## ROHU_006802 – 2-iminobutanoate/2-iminopropanoate deaminase in Labeo rohita

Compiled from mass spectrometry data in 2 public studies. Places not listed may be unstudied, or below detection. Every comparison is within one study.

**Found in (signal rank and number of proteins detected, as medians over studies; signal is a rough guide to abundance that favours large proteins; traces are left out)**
• kidney (Labeo rohita with Edwardsiella tarda) — no. 170 of 660 (1 study)
• kidney — no. 220 of 820 (1 study)
• intestine — no. 1000 of 2000 (1 study)